Title: Nutlin-3a versus DMSO in parental human U2OS osteosarcoma cells (rows 1–170 of 340)

Parental U2OS osteosarcoma cells, which have functional p53 held in check by amplified MDM2, were treated for 24 h with 10 µM Nutlin-3a or with DMSO solvent. Nutlin-3a prevents MDM2 from binding p53, so p53 accumulates and activates its target genes. One of those targets, p21, drives the DREAM repressor complex to shut down many cell-cycle genes.

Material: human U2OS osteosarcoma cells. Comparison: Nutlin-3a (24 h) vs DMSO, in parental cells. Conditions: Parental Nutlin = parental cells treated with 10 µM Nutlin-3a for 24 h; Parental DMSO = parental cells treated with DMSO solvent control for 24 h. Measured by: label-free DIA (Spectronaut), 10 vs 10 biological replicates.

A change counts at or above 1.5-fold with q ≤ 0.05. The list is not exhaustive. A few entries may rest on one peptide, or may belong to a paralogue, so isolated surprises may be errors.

Of 5462 proteins compared, 160 were higher and 180 lower in “Parental Nutlin” than in “Parental DMSO”.

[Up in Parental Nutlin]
{"gene": "CD82", "description": "CD82 antigen", "fold": "15-fold", "q": 0.004}
{"gene": "LGALS7", "description": "Galectin-7", "fold": "6.9-fold", "q": 0.003}
{"gene": "SERPINB5", "description": "Serpin B5", "fold": "5.7-fold", "q": "7e-15"}
{"gene": "FAS", "description": "Tumor necrosis factor receptor superfamily member 6", "fold": "4.3-fold", "q": "1e-09"}
{"gene": "FRMD5", "description": "FERM domain-containing protein 5", "fold": "4.3-fold", "q": 0.03}
{"gene": "SERPINE1", "description": "Plasminogen activator inhibitor 1", "fold": "4.2-fold", "q": "5e-14"}
{"gene": "PHLDA3", "description": "Pleckstrin homology-like domain family A member 3", "fold": "4.1-fold", "q": "2e-06"}
{"gene": "EFNB1", "description": "Ephrin-B1", "fold": "3.7-fold", "q": "4e-05"}
{"gene": "DGKA", "description": "Diacylglycerol kinase alpha", "fold": "3.4-fold", "q": "2e-11"}
{"gene": "TRIML2", "description": "Probable E3 ubiquitin-protein ligase TRIML2", "fold": "3.3-fold", "q": "2e-08"}
{"gene": "EPS8L2", "description": "Epidermal growth factor receptor kinase substrate 8-like protein 2", "fold": "3.3-fold", "q": "1e-12"}
{"gene": "HMOX1", "description": "Heme oxygenase 1", "fold": "3.2-fold", "q": "1e-10"}
{"gene": "RRM2B", "description": "Ribonucleoside-diphosphate reductase subunit M2 B", "fold": "3.2-fold", "q": "1e-11"}
{"gene": "HSPG2", "description": "Basement membrane-specific heparan sulfate proteoglycan core protein", "fold": "3.2-fold", "q": 0.0002}
{"gene": "GPC1", "description": "Glypican-1", "fold": "3-fold", "q": "3e-06"}
{"gene": "TM7SF3", "description": "Transmembrane 7 superfamily member 3", "fold": "3-fold", "q": 0.0006}
{"gene": "CMBL", "description": "Carboxymethylenebutenolidase homolog", "fold": "2.8-fold", "q": "1e-08"}
{"gene": "TRIM22", "description": "E3 ubiquitin-protein ligase TRIM22", "fold": "2.8-fold", "q": "2e-11"}
{"gene": "CALCOCO1", "description": "Calcium-binding and coiled-coil domain-containing protein 1", "fold": "2.8-fold", "q": 0.002}
{"gene": "CYRIA", "description": "CYFIP-related Rac1 interactor A", "fold": "2.7-fold", "q": 0.006}
{"gene": "FN1", "description": "Fibronectin", "fold": "2.7-fold", "q": "3e-05"}
{"gene": "GRN", "description": "Progranulin", "fold": "2.7-fold", "q": "1e-05"}
{"gene": "PARD6G", "description": "Partitioning defective 6 homolog gamma", "fold": "2.6-fold", "q": "8e-05"}
{"gene": "ITGA2", "description": "Integrin alpha-2", "fold": "2.6-fold", "q": "3e-06"}
{"gene": "TNFRSF10B", "description": "Tumor necrosis factor receptor superfamily member 10B", "fold": "2.6-fold", "q": "1e-06"}
{"gene": "PSTPIP2", "description": "Proline-serine-threonine phosphatase-interacting protein 2", "fold": "2.5-fold", "q": "1e-05"}
{"gene": "TBC1D2", "description": "TBC1 domain family member 2A", "fold": "2.5-fold", "q": "2e-07"}
{"gene": "ECM1", "description": "Extracellular matrix protein 1", "fold": "2.5-fold", "q": 0.01}
{"gene": "NADSYN1", "description": "Glutamine-dependent NAD(+) synthetase", "fold": "2.5-fold", "q": "4e-06"}
{"gene": "COL6A3", "description": "Collagen alpha-3(VI) chain", "fold": "2.5-fold", "q": 0.0001}
{"gene": "CDK14", "description": "Cyclin-dependent kinase 14", "fold": "2.5-fold", "q": "4e-05"}
{"gene": "ZFP36L1", "description": "mRNA decay activator protein ZFP36L1", "fold": "2.5-fold", "q": 0.002}
{"gene": "RND3", "description": "Rho-related GTP-binding protein RhoE", "fold": "2.5-fold", "q": "6e-05"}
{"gene": "CDKN1A", "description": "Cyclin-dependent kinase inhibitor 1", "fold": "2.4-fold", "q": 0.0004}
{"gene": "SESN2", "description": "Sestrin-2", "fold": "2.4-fold", "q": "6e-08"}
{"gene": "NINJ1", "description": "Ninjurin-1", "fold": "2.4-fold", "q": "2e-08"}
{"gene": "COQ8A", "description": "Atypical kinase COQ8A, mitochondrial", "fold": "2.3-fold", "q": "1e-06"}
{"gene": "TIMP1", "description": "Metalloproteinase inhibitor 1", "fold": "2.3-fold", "q": 0.0005}
{"gene": "APOBEC3C", "description": "DNA dC->dU-editing enzyme APOBEC-3C", "fold": "2.3-fold", "q": "1e-07"}
{"gene": "FDXR", "description": "NADPH:adrenodoxin oxidoreductase, mitochondrial", "fold": "2.3-fold", "q": "3e-07"}
{"gene": "BCL2L1", "description": "Bcl-2-like protein 1", "fold": "2.3-fold", "q": "3e-11"}
{"gene": "LTBP2", "description": "Latent-transforming growth factor beta-binding protein 2", "fold": "2.3-fold", "q": 0.0005}
{"gene": "ABAT", "description": "4-aminobutyrate aminotransferase, mitochondrial", "fold": "2.2-fold", "q": "5e-11"}
{"gene": "TP53I3", "description": "Quinone oxidoreductase PIG3", "fold": "2.2-fold", "q": "4e-07"}
{"gene": "LRP1", "description": "Prolow-density lipoprotein receptor-related protein 1", "fold": "2.2-fold", "q": "3e-09"}
{"gene": "TMEM63B", "description": "Mechanosensitive cation channel TMEM63B", "fold": "2.2-fold", "q": "2e-09"}
{"gene": "CYFIP2", "description": "Cytoplasmic FMR1-interacting protein 2", "fold": "2.2-fold", "q": "1e-07"}
{"gene": "LAMB1", "description": "Laminin subunit beta-1", "fold": "2.2-fold", "q": 0.002}
{"gene": "FAM169A", "description": "Soluble lamin-associated protein of 75 kDa", "fold": "2.2-fold", "q": 0.0005}
{"gene": "CLSTN3", "description": "Calsyntenin-3", "fold": "2.2-fold", "q": "5e-05"}
{"gene": "CCN1", "description": "CCN family member 1", "fold": "2.2-fold", "q": "3e-05"}
{"gene": "CAVIN2", "description": "Caveolae-associated protein 2", "fold": "2.1-fold", "q": 0.004}
{"gene": "CYP4F2/CYP4F3/CYP4F11/…", "description": "Cytochrome P450 4F2", "fold": "2.1-fold", "q": "5e-07"}
{"gene": "VGF", "description": "Neurosecretory protein VGF", "fold": "2.1-fold", "q": "7e-05"}
{"gene": "SEMA7A", "description": "Semaphorin-7A", "fold": "2.1-fold", "q": "8e-06"}
{"gene": "TBX3", "description": "T-box transcription factor TBX3", "fold": "2.1-fold", "q": 0.008}
{"gene": "CD70", "description": "CD70 antigen", "fold": "2.1-fold", "q": 0.0005}
{"gene": "GSN", "description": "Gelsolin", "fold": "2.1-fold", "q": "2e-05"}
{"gene": "PTPRE", "description": "Receptor-type tyrosine-protein phosphatase epsilon", "fold": "2.1-fold", "q": 0.0006}
{"gene": "FHL2", "description": "Four and a half LIM domains protein 2", "fold": "2.1-fold", "q": "4e-06"}
{"gene": "MCC", "description": "Colorectal mutant cancer protein", "fold": "2.1-fold", "q": "5e-05"}
{"gene": "ANXA4", "description": "Annexin A4", "fold": "2.1-fold", "q": "2e-12"}
{"gene": "ARVCF", "description": "Splicing regulator ARVCF", "fold": "2.1-fold", "q": "2e-06"}
{"gene": "PMEPA1", "description": "Protein TMEPAI", "fold": "2.1-fold", "q": 0.003}
{"gene": "FAT1", "description": "Protocadherin Fat 1", "fold": "2.1-fold", "q": 0.0007}
{"gene": "EGR1", "description": "Early growth response protein 1", "fold": "2-fold", "q": 0.001}
{"gene": "CTSB", "description": "Cathepsin B", "fold": "2-fold", "q": "3e-09"}
{"gene": "LAMC2", "description": "Laminin subunit gamma-2", "fold": "2-fold", "q": "3e-05"}
{"gene": "LOXL4", "description": "Lysyl oxidase homolog 4", "fold": "2-fold", "q": 0.0001}
{"gene": "INPP1", "description": "Inositol polyphosphate 1-phosphatase", "fold": "2-fold", "q": "7e-10"}
{"gene": "PSAP", "description": "Prosaposin", "fold": "2-fold", "q": 0.0007}
{"gene": "LAMB3", "description": "Laminin subunit beta-3", "fold": "2-fold", "q": "6e-06"}
{"gene": "CCN2", "description": "CCN family member 2", "fold": "1.9-fold", "q": "2e-05"}
{"gene": "GLRX", "description": "Glutaredoxin-1", "fold": "1.9-fold", "q": "5e-06"}
{"gene": "FRMD6", "description": "FERM domain-containing protein 6", "fold": "1.9-fold", "q": "5e-06"}
{"gene": "FTH1", "description": "Ferritin heavy chain", "fold": "1.9-fold", "q": "1e-05"}
{"gene": "GPC6", "description": "Glypican-6", "fold": "1.9-fold", "q": 0.01}
{"gene": "DPYSL4", "description": "Dihydropyrimidinase-related protein 4", "fold": "1.9-fold", "q": 0.0001}
{"gene": "TMT1B", "description": "Thiol S-methyltransferase TMT1B", "fold": "1.9-fold", "q": "8e-08"}
{"gene": "SLC30A1", "description": "Proton-coupled zinc antiporter SLC30A1", "fold": "1.9-fold", "q": "4e-06"}
{"gene": "RIN1", "description": "Ras and Rab interactor 1", "fold": "1.9-fold", "q": "1e-06"}
{"gene": "STOM", "description": "Stomatin", "fold": "1.9-fold", "q": "4e-08"}
{"gene": "DCLK1", "description": "Serine/threonine-protein kinase DCLK1", "fold": "1.9-fold", "q": 0.0005}
{"gene": "TIGAR", "description": "Fructose-2,6-bisphosphatase TIGAR", "fold": "1.9-fold", "q": "2e-08"}
{"gene": "CSPG4", "description": "Chondroitin sulfate proteoglycan 4", "fold": "1.9-fold", "q": 0.0007}

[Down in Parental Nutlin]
{"gene": "CLSPN", "description": "Claspin", "fold": "150-fold", "q": 0.005}
{"gene": "GMNN", "description": "Geminin", "fold": "110-fold", "q": 0.0004}
{"gene": "ANKRD1", "description": "Ankyrin repeat domain-containing protein 1", "fold": "19-fold", "q": "2e-05"}
{"gene": "GTSE1", "description": "G2 and S phase-expressed protein 1", "fold": "15-fold", "q": "1e-06"}
{"gene": "CKAP2L", "description": "Cytoskeleton-associated protein 2-like", "fold": "8-fold", "q": 0.03}
{"gene": "CDCA2", "description": "Cell division cycle-associated protein 2", "fold": "6.5-fold", "q": "3e-06"}
{"gene": "NUSAP1", "description": "Nucleolar and spindle-associated protein 1", "fold": "6.3-fold", "q": "3e-06"}
{"gene": "EPPK1", "description": "Epiplakin", "fold": "6.1-fold", "q": 0.006}
{"gene": "UBE2C", "description": "Ubiquitin-conjugating enzyme E2 C", "fold": "5.9-fold", "q": "6e-06"}
{"gene": "UBE2T", "description": "Ubiquitin-conjugating enzyme E2 T", "fold": "5.8-fold", "q": "5e-13"}
{"gene": "PRC1", "description": "Protein regulator of cytokinesis 1", "fold": "5.8-fold", "q": "2e-09"}
{"gene": "CCNB1", "description": "G2/mitotic-specific cyclin-B1", "fold": "5.7-fold", "q": "8e-10"}
{"gene": "RAD51AP1", "description": "RAD51-associated protein 1", "fold": "5.6-fold", "q": "2e-11"}
{"gene": "USP1", "description": "Ubiquitin carboxyl-terminal hydrolase 1", "fold": "5.6-fold", "q": "2e-06"}
{"gene": "HJURP", "description": "Holliday junction recognition protein", "fold": "5.5-fold", "q": 0.02}
{"gene": "CDC20", "description": "Cell division cycle protein 20 homolog", "fold": "5.4-fold", "q": "4e-05"}
{"gene": "SPDL1", "description": "Protein Spindly", "fold": "5.1-fold", "q": "2e-07"}
{"gene": "TPX2", "description": "Targeting protein for Xklp2", "fold": "5-fold", "q": "4e-15"}
{"gene": "SKP2", "description": "S-phase kinase-associated protein 2", "fold": "4.9-fold", "q": "8e-06"}
{"gene": "CDCA5", "description": "Sororin", "fold": "4.9-fold", "q": "1e-08"}
{"gene": "PSRC1", "description": "Proline/serine-rich coiled-coil protein 1", "fold": "4.7-fold", "q": "2e-06"}
{"gene": "RRM2", "description": "Ribonucleoside-diphosphate reductase subunit M2", "fold": "4.7-fold", "q": "1e-07"}
{"gene": "CDCA8", "description": "Borealin", "fold": "4.6-fold", "q": "2e-10"}
{"gene": "AURKB", "description": "Aurora kinase B", "fold": "4.6-fold", "q": "3e-05"}
{"gene": "PCLAF", "description": "PCNA-associated factor", "fold": "4.6-fold", "q": 0.002}
{"gene": "KIF20A", "description": "Kinesin-like protein KIF20A", "fold": "4.4-fold", "q": "1e-07"}
{"gene": "UBE2S", "description": "Ubiquitin-conjugating enzyme E2 S", "fold": "4.1-fold", "q": "3e-09"}
{"gene": "TIPIN", "description": "TIMELESS-interacting protein", "fold": "4.1-fold", "q": "1e-09"}
{"gene": "ECT2", "description": "Protein ECT2", "fold": "4-fold", "q": 0.0003}
{"gene": "PLK1", "description": "Serine/threonine-protein kinase PLK1", "fold": "3.9-fold", "q": "7e-07"}
{"gene": "KIFC1", "description": "Kinesin-like protein KIFC1", "fold": "3.8-fold", "q": "2e-08"}
{"gene": "CCNA2", "description": "Cyclin-A2", "fold": "3.8-fold", "q": "3e-08"}
{"gene": "ANLN", "description": "Anillin", "fold": "3.7-fold", "q": "4e-05"}
{"gene": "CHEK1", "description": "Serine/threonine-protein kinase Chk1", "fold": "3.7-fold", "q": "4e-06"}
{"gene": "TIMELESS", "description": "Protein timeless homolog", "fold": "3.6-fold", "q": "3e-10"}
{"gene": "CENPF", "description": "Centromere protein F", "fold": "3.5-fold", "q": 0.0006}
{"gene": "INCENP", "description": "Inner centromere protein", "fold": "3.5-fold", "q": "4e-05"}
{"gene": "CDCA3", "description": "Cell division cycle-associated protein 3", "fold": "3.4-fold", "q": "3e-05"}
{"gene": "TK1", "description": "Thymidine kinase, cytosolic", "fold": "3.3-fold", "q": "1e-07"}
{"gene": "TACC3", "description": "Transforming acidic coiled-coil-containing protein 3", "fold": "3.3-fold", "q": "2e-10"}
{"gene": "NCAPD3", "description": "Condensin-2 complex subunit D3", "fold": "3.2-fold", "q": "5e-10"}
{"gene": "RACGAP1", "description": "Rac GTPase-activating protein 1", "fold": "3.2-fold", "q": "3e-07"}
{"gene": "ZNF503", "description": "Zinc finger protein 503", "fold": "3.2-fold", "q": 0.0002}
{"gene": "TOP2A", "description": "DNA topoisomerase 2-alpha", "fold": "3.1-fold", "q": "2e-12"}
{"gene": "ZWINT", "description": "Outer kinetochore KNL1 complex subunit ZWINT", "fold": "3.1-fold", "q": "1e-05"}
{"gene": "NCAPG2", "description": "Condensin-2 complex subunit G2", "fold": "3-fold", "q": "6e-09"}
{"gene": "UHRF1", "description": "E3 ubiquitin-protein ligase UHRF1", "fold": "2.9-fold", "q": "5e-08"}
{"gene": "DHFR", "description": "Dihydrofolate reductase", "fold": "2.9-fold", "q": "5e-07"}
{"gene": "SKA3", "description": "Spindle and kinetochore-associated protein 3", "fold": "2.9-fold", "q": "7e-08"}
{"gene": "MIS18A", "description": "Protein Mis18-alpha", "fold": "2.8-fold", "q": "3e-07"}
{"gene": "KIF2C", "description": "Kinesin-like protein KIF2C", "fold": "2.8-fold", "q": "5e-12"}
{"gene": "KIF23", "description": "Kinesin-like protein KIF23", "fold": "2.8-fold", "q": "1e-09"}
{"gene": "RBL1", "description": "Retinoblastoma-like protein 1", "fold": "2.8-fold", "q": 0.01}
{"gene": "OIP5", "description": "Protein Mis18-beta", "fold": "2.7-fold", "q": 0.002}
{"gene": "CHAF1B", "description": "Chromatin assembly factor 1 subunit B", "fold": "2.7-fold", "q": "3e-11"}
{"gene": "PRIM1", "description": "DNA primase small subunit", "fold": "2.7-fold", "q": "1e-08"}
{"gene": "CDK6", "description": "Cyclin-dependent kinase 6", "fold": "2.6-fold", "q": "8e-09"}
{"gene": "CIT", "description": "Citron Rho-interacting kinase", "fold": "2.6-fold", "q": "1e-12"}
{"gene": "MKI67", "description": "Proliferation marker protein Ki-67", "fold": "2.6-fold", "q": "1e-13"}
{"gene": "ATAD2", "description": "ATPase family AAA domain-containing protein 2", "fold": "2.5-fold", "q": "2e-11"}
{"gene": "HELLS", "description": "Lymphoid-specific helicase", "fold": "2.5-fold", "q": "5e-06"}
{"gene": "KIF11", "description": "Kinesin-like protein KIF11", "fold": "2.5-fold", "q": "8e-13"}
{"gene": "CDC25C", "description": "M-phase inducer phosphatase 3", "fold": "2.4-fold", "q": 0.0002}
{"gene": "NDC80", "description": "Kinetochore protein NDC80 homolog", "fold": "2.4-fold", "q": "7e-13"}
{"gene": "DLGAP5", "description": "Disks large-associated protein 5", "fold": "2.4-fold", "q": "2e-11"}
{"gene": "KANK2", "description": "KN motif and ankyrin repeat domain-containing protein 2", "fold": "2.3-fold", "q": "2e-07"}
{"gene": "MAZ", "description": "Myc-associated zinc finger protein", "fold": "2.3-fold", "q": "3e-09"}
{"gene": "PRIM2", "description": "DNA primase large subunit", "fold": "2.3-fold", "q": "2e-11"}
{"gene": "BCL2L12", "description": "Bcl-2-like protein 12", "fold": "2.3-fold", "q": "9e-05"}
{"gene": "RECQL4", "description": "ATP-dependent DNA helicase Q4", "fold": "2.3-fold", "q": "3e-08"}
{"gene": "POLE", "description": "DNA polymerase epsilon catalytic subunit A", "fold": "2.2-fold", "q": "1e-09"}
{"gene": "FIGNL1", "description": "Fidgetin-like protein 1", "fold": "2.2-fold", "q": "8e-05"}
{"gene": "WDHD1", "description": "WD repeat and HMG-box DNA-binding protein 1", "fold": "2.2-fold", "q": "1e-09"}
{"gene": "CENPI", "description": "Centromere protein I", "fold": "2.2-fold", "q": "2e-06"}
{"gene": "CHCHD2", "description": "Coiled-coil-helix-coiled-coil-helix domain-containing protein 2", "fold": "2.1-fold", "q": "6e-05"}
{"gene": "CDC45", "description": "Cell division control protein 45 homolog", "fold": "2.1-fold", "q": "4e-09"}
{"gene": "LIN9", "description": "Protein lin-9 homolog", "fold": "2.1-fold", "q": "1e-06"}
{"gene": "KNSTRN", "description": "Small kinetochore-associated protein", "fold": "2.1-fold", "q": 0.0003}
{"gene": "KPNA2", "description": "Importin subunit alpha-1", "fold": "2-fold", "q": "7e-08"}
{"gene": "HAUS8", "description": "HAUS augmin-like complex subunit 8", "fold": "2-fold", "q": "2e-06"}
{"gene": "PARP2", "description": "Poly [ADP-ribose] polymerase 2", "fold": "2-fold", "q": "3e-07"}
{"gene": "FAM83D", "description": "Protein FAM83D", "fold": "2-fold", "q": 0.0004}
{"gene": "PBK", "description": "Lymphokine-activated killer T-cell-originated protein kinase", "fold": "2-fold", "q": "3e-06"}
{"gene": "CENPK", "description": "Centromere protein K", "fold": "2-fold", "q": "5e-06"}
{"gene": "CTSV", "description": "Cathepsin L2", "fold": "2-fold", "q": 0.0003}

Proteins raised by Nutlin-3a include well-known direct p53 targets such as CD82, FAS, PHLDA3, TP53I3 (PIG3), RRM2B, TNFRSF10B and SERPINB5. The lowered proteins are dominated by S-phase and mitotic factors such as GMNN, CLSPN, CCNB1, CDC20, RRM2, AURKB and PRC1, in line with p53–p21–DREAM-mediated cell-cycle arrest.